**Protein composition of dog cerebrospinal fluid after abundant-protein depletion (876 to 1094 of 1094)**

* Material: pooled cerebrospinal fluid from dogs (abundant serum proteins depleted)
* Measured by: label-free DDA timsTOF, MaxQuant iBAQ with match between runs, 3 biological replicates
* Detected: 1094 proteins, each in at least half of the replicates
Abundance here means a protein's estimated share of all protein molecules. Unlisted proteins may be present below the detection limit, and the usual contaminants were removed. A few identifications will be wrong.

| gene | description | share (ppm) | found in |
| --- | --- | --- | --- |
| SELENBP1 | Selenium binding protein 1 | 5.6 | 2/3 |
| IDUA | Alpha-L-iduronidase | 5.5 | 3/3 |
| IFT122 | Intraflagellar transport protein 122 homolog | 5.5 | 3/3 |
| SLIT1 | Slit guidance ligand 1 | 5.5 | 3/3 |
| EMILIN1 | Elastin microfibril interfacer 1 | 5.4 | 2/3 |
| ICAM1 | Intercellular adhesion molecule 1 | 5.4 | 3/3 |
| CAMK2D | Calcium/calmodulin-dependent protein kinase | 5.4 | 3/3 |
| ST8SIA4 | ST8 alpha-N-acetyl-neuraminide alpha-2,8-sialyltransferase 4 | 5.3 | 3/3 |
| YWHAG | Tyrosine 3-monooxygenase/tryptophan 5-monooxygenase activation protein gamma | 5.2 | 2/3 |
| MPI | Mannose-6-phosphate isomerase | 5.2 | 2/3 |
| NRXN2 | Neurexin 2 | 5.2 | 3/3 |
| CDC42 | Cell division control protein 42 homolog | 5.2 | 2/3 |
| SULF2 | Sulfatase 2 | 5.2 | 2/3 |
| LAMP1 | Lysosomal associated membrane protein 1 | 5.2 | 2/3 |
| EPHA7 | Receptor protein-tyrosine kinase | 5.1 | 3/3 |
| TGFB2 | Transforming growth factor beta | 5 | 3/3 |
| FAT4 | FAT atypical cadherin 4 | 5 | 2/3 |
| NAXE | NAD(P)H-hydrate epimerase | 5 | 2/3 |
| SUSD5 | Sushi domain containing 5 | 4.9 | 3/3 |
| CRYZ | PKS_ER domain-containing protein | 4.9 | 2/3 |
| XYLT1 | Xylosyltransferase 1 | 4.9 | 2/3 |
| ADGRL3 | Adhesion G protein-coupled receptor L3 | 4.7 | 2/3 |
| P4HB | Prolyl 4-hydroxylase subunit beta | 4.7 | 2/3 |
| ATP1A4 | Sodium/potassium-transporting ATPase subunit alpha | 4.7 | 3/3 |
| PGK1 | Phosphoglycerate kinase | 4.7 | 3/3 |
| TYRO3 | Receptor protein-tyrosine kinase | 4.6 | 3/3 |
| IGLON5 | IgLON family member 5 | 4.6 | 2/3 |
| ARF4 | ADP ribosylation factor 4 | 4.5 | 2/3 |
| FAT2 | FAT atypical cadherin 2 | 4.5 | 3/3 |
| GALNT10 | Polypeptide N-acetylgalactosaminyltransferase | 4.5 | 2/3 |
| PODN | Podocan | 4.5 | 2/3 |
| SEMA4D | Semaphorin 4D | 4.4 | 3/3 |
| UGP2 | UTP--glucose-1-phosphate uridylyltransferase | 4.3 | 2/3 |
| EXD2 | Polypeptide N-acetylgalactosaminyltransferase | 4.3 | 2/3 |
| TUBB | Tubulin beta chain | 4.2 | 2/3 |
| OLFM1 | Olfactomedin 1 | 4.1 | 3/3 |
| COL5A2 | Collagen type V alpha 2 chain | 4 | 3/3 |
| NLGN3 | Neuroligin 3 | 4 | 2/3 |
| POSTN | Periostin | 4 | 3/3 |
| GALNT7 | Polypeptide N-acetylgalactosaminyltransferase | 4 | 2/3 |
| JUP | Junction plakoglobin | 3.9 | 3/3 |
| MSN | Moesin | 3.9 | 3/3 |
| SMCHD1 | Structural maintenance of chromosomes flexible hinge domain containing 1 | 3.9 | 3/3 |
| LOC480667 | alpha-1,2-Mannosidase | 3.9 | 2/3 |
| TMEM132C | Transmembrane protein 132C | 3.9 | 3/3 |
| RNH1 | Ribonuclease inhibitor | 3.8 | 2/3 |
| SLIT2 | Slit guidance ligand 2 | 3.8 | 3/3 |
| PLXNB1 | Plexin B1 | 3.8 | 3/3 |
| CKMT1A | Creatine kinase | 3.7 | 2/3 |
| AP2B1 | AP complex subunit beta | 3.7 | 3/3 |
| DCXR | Dicarbonyl and L-xylulose reductase | 3.7 | 2/3 |
| KIAA0319L | KIAA0319 like | 3.7 | 3/3 |
| MASP2 | Mannan binding lectin serine peptidase 2 | 3.7 | 2/3 |
| FGFR3 | Fibroblast growth factor receptor | 3.7 | 2/3 |
| MATN4 | Matrilin 4 | 3.7 | 3/3 |
| SLITRK4 | SLIT and NTRK like family member 4 | 3.7 | 2/3 |
| HMCN2 | Uncharacterized protein | 3.6 | 2/3 |
| ACE | Angiotensin-converting enzyme | 3.6 | 3/3 |
| HEG1 | Heart development protein with EGF like domains 1 | 3.5 | 3/3 |
| PGD | 6-phosphogluconate dehydrogenase, decarboxylating | 3.5 | 2/3 |
| PTPRR | Protein-tyrosine-phosphatase | 3.5 | 2/3 |
| GSTO1 | Glutathione-dependent dehydroascorbate reductase | 3.5 | 2/3 |
| PRSS23 | Serine protease | 3.4 | 2/3 |
| LOXL3 | Lysyl oxidase homolog | 3.4 | 2/3 |
| ST8SIA3 | ST8 alpha-N-acetyl-neuraminide alpha-2,8-sialyltransferase 3 | 3.4 | 3/3 |
| CDH4 | Cadherin 4 | 3.3 | 2/3 |
| ATP5F1B | ATP synthase F(1) complex catalytic subunit beta, mitochondrial | 3.3 | 2/3 |
| IFT74 | Intraflagellar transport 74 | 3.2 | 3/3 |
| CHST10 | Carbohydrate sulfotransferase | 3.2 | 2/3 |
| NLGN2 | Neuroligin 2 | 3.2 | 2/3 |
| PSMB1 | Proteasome subunit beta | 3.2 | 3/3 |
| CTSA | Carboxypeptidase | 3.2 | 2/3 |
| DPYSL2 | Dihydropyrimidinase-related protein 2 | 3.2 | 3/3 |
| PTPRM | Protein-tyrosine-phosphatase | 3.2 | 2/3 |
| PCOLCE2 | Procollagen C-endopeptidase enhancer 2 | 3.2 | 2/3 |
| NDST1 | [Heparan sulfate]-glucosamine N-sulfotransferase | 3.1 | 2/3 |
| NIT2 | Nitrilase family member 2 | 3.1 | 2/3 |
| PCDH10 | Protocadherin 10 | 3.1 | 2/3 |
| LPL | Lipoprotein lipase | 3.1 | 3/3 |
| DCHS1 | Dachsous cadherin-related 1 | 3 | 3/3 |
| ANTXR2 | Anthrax toxin receptor | 3 | 2/3 |
| HAPLN2 | Hyaluronan and proteoglycan link protein 2 | 3 | 2/3 |
| FAP | Fibroblast activation protein alpha | 3 | 2/3 |
| LOX | Lysyl oxidase homolog | 3 | 2/3 |
| GALNT15 | Polypeptide N-acetylgalactosaminyltransferase | 3 | 3/3 |
| TSKU | Tsukushi, small leucine rich proteoglycan | 2.9 | 2/3 |
| ADAMTS3 | ADAM metallopeptidase with thrombospondin type 1 motif 3 | 2.9 | 2/3 |
| GAA | Glucosidase alpha, acid | 2.9 | 3/3 |
| DNASE1L1 | Deoxyribonuclease | 2.9 | 2/3 |
| DSG2 | Desmoglein 2 | 2.9 | 3/3 |
| ATF6B | Activating transcription factor 6 beta | 2.8 | 2/3 |
| FREM2 | FRAS1 related extracellular matrix 2 | 2.8 | 3/3 |
| LINGO1 | Leucine rich repeat and Ig domain containing 1 | 2.8 | 3/3 |
| ANXA1 | Annexin | 2.8 | 3/3 |
| ITGB1 | Integrin beta | 2.8 | 2/3 |
| ALAD | Delta-aminolevulinic acid dehydratase | 2.8 | 2/3 |
| LRP8 | LDL receptor related protein 8 | 2.8 | 3/3 |
| CELSR2 | Cadherin EGF LAG seven-pass G-type receptor 2 | 2.7 | 3/3 |
| AHSA1 | Activator of HSP90 ATPase activity 1 | 2.7 | 2/3 |
| CHST12 | Carbohydrate sulfotransferase | 2.7 | 2/3 |
| CAMK2G | Calcium/calmodulin-dependent protein kinase | 2.7 | 2/3 |
| RPN2 | Dolichyl-diphosphooligosaccharide--protein glycosyltransferase subunit 2 | 2.7 | 2/3 |
| TMEM132E | Transmembrane protein 132E | 2.6 | 3/3 |
| SEMA3B | Semaphorin 3B | 2.6 | 2/3 |
| CNTNAP4 | Contactin associated protein family member 4 | 2.6 | 2/3 |
| CYBRD1 | Cytochrome b reductase 1 | 2.5 | 2/3 |
| SEMA4B | Semaphorin 4B | 2.5 | 2/3 |
| CAPNS1 | Calcium-activated neutral proteinase small subunit | 2.5 | 2/3 |
| SLC2A12 | Solute carrier family 2 member 12 | 2.5 | 3/3 |
| GUSB | Beta-glucuronidase | 2.4 | 2/3 |
| ERAP1 | Aminopeptidase | 2.4 | 2/3 |
| VASN | Vasorin | 2.4 | 2/3 |
| IDH1 | Isocitrate dehydrogenase | 2.4 | 3/3 |
| OBP2B | Major allergen Can f 1 | 2.4 | 2/3 |
| DST | Dystonin | 2.4 | 2/3 |
| PCDHGB5 | Protocadherin gamma subfamily B, 5 | 2.4 | 3/3 |
| EXT1 | Exostosin-1 | 2.3 | 3/3 |
| FLT4 | Vascular endothelial growth factor receptor 3 | 2.3 | 2/3 |
| MATN2 | Matrilin 2 | 2.3 | 3/3 |
| TLN1 | Talin 1 | 2.3 | 2/3 |
| ARPC1A | Actin-related protein 2/3 complex subunit | 2.3 | 2/3 |
| TMEM132D | Transmembrane protein 132D | 2.2 | 2/3 |
| MSR1 | Macrophage scavenger receptor 1 | 2.2 | 3/3 |
| GP1BA | Platelet glycoprotein Ib alpha chain | 2.2 | 2/3 |
| TMEM132B | Transmembrane protein 132B | 2.2 | 2/3 |
| BLMH | Bleomycin hydrolase | 2.2 | 2/3 |
| LOC490399 | Uncharacterized protein | 2.1 | 2/3 |
| GNPTAB | N-acetylglucosamine-1-phosphate transferase subunits alpha and beta | 2 | 2/3 |
| NCCRP1 | NCCRP1, F-box associated domain containing | 2 | 2/3 |
| MOXD1 | Monooxygenase DBH like 1 | 2 | 2/3 |
| ANPEP | Aminopeptidase N | 2 | 2/3 |
| PCDH7 | Protocadherin 7 | 2 | 2/3 |
| S100A14 | S100 calcium binding protein A14 | 2 | 2/3 |
| LTBP2 | Latent transforming growth factor beta binding protein 2 | 2 | 2/3 |
| SLC1A3 | Amino acid transporter | 1.9 | 2/3 |
| RAB5A | Ras-related protein Rab-5A | 1.9 | 2/3 |
| MGAT3 | Beta-1,4-mannosyl-glycoprotein 4-beta-N-acetylglucosaminyltransferase | 1.8 | 3/3 |
| CPXM2 | Carboxypeptidase X, M14 family member 2 | 1.8 | 2/3 |
| FLRT2 | Fibronectin leucine rich transmembrane protein 2 | 1.8 | 3/3 |
| DSP | Desmoplakin | 1.7 | 2/3 |
| COL2A1 | Type IIA procollagen | 1.7 | 3/3 |
| NTRK3 | Tyrosine-protein kinase receptor | 1.7 | 3/3 |
| DNAJA1 | DnaJ heat shock protein family (Hsp40) member A1 | 1.7 | 2/3 |
| PCDH17 | Protocadherin 17 | 1.7 | 3/3 |
| LGI2 | Leucine rich repeat LGI family member 2 | 1.6 | 2/3 |
| LOC111094052 | Uncharacterized protein | 1.6 | 2/3 |
| NPEPPS | Aminopeptidase | 1.6 | 2/3 |
| DDT | Uncharacterized protein | 1.5 | 2/3 |
| sulfo1 | Sulfotransferase | 1.5 | 2/3 |
| ADAMTSL2 | ADAMTS like 2 | 1.5 | 3/3 |
| GGCT | Gamma-glutamylcyclotransferase | 1.5 | 2/3 |
| LIPA | Lipase | 1.5 | 2/3 |
| NASP | Alcohol dehydrogenase | 1.5 | 2/3 |
| BTBD17 | BTB domain containing 17 | 1.4 | 2/3 |
| H6PD | Hexose-6-phosphate dehydrogenase/glucose 1-dehydrogenase | 1.4 | 2/3 |
| CACNA2D2 | Calcium voltage-gated channel auxiliary subunit alpha2delta 2 | 1.4 | 3/3 |
| LTA4H | Leukotriene A(4) hydrolase | 1.4 | 2/3 |
| ADGRG6 | Adhesion G protein-coupled receptor G6 | 1.4 | 2/3 |
| CNTN3 | Contactin 3 | 1.4 | 2/3 |
| ENTPD5 | Ectonucleoside triphosphate diphosphohydrolase 5 (inactive) | 1.3 | 2/3 |
| TIE1 | Receptor protein-tyrosine kinase | 1.3 | 3/3 |
| NME2 | Nucleoside diphosphate kinase B | 1.3 | 2/3 |
| B3GNT9 | Hexosyltransferase | 1.3 | 2/3 |
| ITGAL | Integrin subunit alpha L | 1.3 | 2/3 |
| KIF3A | Kinesin-like protein | 1.3 | 2/3 |
| IFT46 | Intraflagellar transport protein 46 homolog | 1.3 | 2/3 |
| CAND1 | Cullin associated and neddylation dissociated 1 | 1.3 | 2/3 |
| ABI3BP | ABI family member 3 binding protein | 1.2 | 2/3 |
| HMCN1 | Hemicentin 1 | 1.2 | 3/3 |
| ICAM5 | Intercellular adhesion molecule 5 | 1.2 | 2/3 |
| NWD1 | NACHT and WD repeat domain containing 1 | 1.1 | 3/3 |
| EGFR | Receptor protein-tyrosine kinase | 1.1 | 2/3 |
| AP1B1 | Adaptor related protein complex 1 subunit beta 1 | 1.1 | 2/3 |
| SORL1 | Low-density lipoprotein receptor relative with 11 ligand-binding repeats | 1 | 3/3 |
| EEF2 | Eukaryotic translation elongation factor 2 | 1 | 3/3 |
| LGI1 | LRRCT domain-containing protein | 1 | 2/3 |
| HAPLN1 | Hyaluronan and proteoglycan link protein 1 | 0.97 | 2/3 |
| NDRG2 | Protein NDRG2 | 0.96 | 2/3 |
| GDI2 | Rab GDP dissociation inhibitor beta | 0.96 | 2/3 |
| AHNAK | AHNAK nucleoprotein | 0.95 | 2/3 |
| AP2A1 | AP-2 complex subunit alpha | 0.94 | 2/3 |
| PXDN | Peroxidase | 0.93 | 3/3 |
| LOC100855871 | Uncharacterized protein | 0.93 | 2/3 |
| CEMIP | Hyaluronoglucosaminidase | 0.92 | 2/3 |
| CAP1 | Adenylyl cyclase-associated protein | 0.83 | 2/3 |
| ROBO4 | Roundabout guidance receptor 4 | 0.82 | 2/3 |
| RAN | GTP-binding nuclear protein Ran | 0.77 | 2/3 |
| TTC26 | Intraflagellar transport protein 56 | 0.77 | 2/3 |
| FRAS1 | Fraser extracellular matrix complex subunit 1 | 0.76 | 2/3 |
| RAB2A | Ras-related protein Rab-2A | 0.75 | 2/3 |
| FAT1 | FAT atypical cadherin 1 | 0.75 | 2/3 |
| PFKM | ATP-dependent 6-phosphofructokinase, muscle type | 0.73 | 2/3 |
| SERPINE2 | Serpin family E member 2 | 0.72 | 2/3 |
| LAMA3 | Laminin subunit alpha 3 | 0.69 | 3/3 |
| NDST2 | [Heparan sulfate]-glucosamine N-sulfotransferase | 0.69 | 2/3 |
| RAB14 | Ras-related protein Rab-14 | 0.68 | 2/3 |
| IQGAP1 | IQ motif containing GTPase activating protein 1 | 0.66 | 2/3 |
| ADAMTS13 | ADAM metallopeptidase with thrombospondin type 1 motif 13 | 0.65 | 3/3 |
| BBS1 | BBS1 domain-containing protein | 0.65 | 2/3 |
| FKBP4 | Peptidylprolyl isomerase | 0.56 | 2/3 |
| MYH9 | Myosin-9 | 0.54 | 2/3 |
| CRB2 | Uncharacterized protein | 0.5 | 2/3 |
| LAMC3 | Laminin subunit gamma 3 | 0.49 | 2/3 |
| CDH23 | Cadherin related 23 | 0.48 | 2/3 |
| QSOX2 | Sulfhydryl oxidase | 0.45 | 2/3 |
| PI4KA | Phosphatidylinositol 4-kinase alpha | 0.43 | 2/3 |
| SORCS3 | Sortilin related VPS10 domain containing receptor 3 | 0.39 | 2/3 |
| STIP1 | Stress induced phosphoprotein 1 | 0.39 | 2/3 |
| ADGRV1 | Adhesion G protein-coupled receptor V1 | 0.38 | 3/3 |
| IFT52 | Intraflagellar transport 52 | 0.36 | 2/3 |
| ECHDC1 | Ethylmalonyl-CoA decarboxylase 1 | 0.24 | 2/3 |
| IGSF1 | Immunoglobulin superfamily member 1 | 0.24 | 2/3 |
| COL16A1 | Collagen type XVI alpha 1 chain | 0.22 | 2/3 |
| FLNC | Filamin C | 0.2 | 2/3 |
| CPXM1 | Carboxypeptidase X, M14 family member 1 | 0.14 | 2/3 |
| LOC483211 | Uncharacterized protein | 0.13 | 2/3 |
| EEA1 | Early endosome antigen 1 | 0.11 | 2/3 |
| FCGBP | Uncharacterized protein | 0.09 | 2/3 |
| DYNC2H1 | Cytoplasmic dynein 2 heavy chain 1 | 0.09 | 2/3 |